== XELAEV_18023070mg Tetratricopeptide SHNi-TPR domain-containing protein, Xenopus laevis ==

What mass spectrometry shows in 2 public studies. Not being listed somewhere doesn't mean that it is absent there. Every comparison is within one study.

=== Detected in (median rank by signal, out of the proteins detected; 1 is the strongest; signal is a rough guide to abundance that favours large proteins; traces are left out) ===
oocytes [no. 210 of 5100 (1 study)]
D11 blastomere [no. 260 of 430 (1 study)]

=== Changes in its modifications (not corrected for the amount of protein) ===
S502 phosphorylation (A0A974D3F5): Gwl depletion vs control antibody, at germinal vesicle breakdown — progesterone-matured Xenopus laevis oocytes injected with HA-TRIM21 mRNA — 6.4x lower (n=5)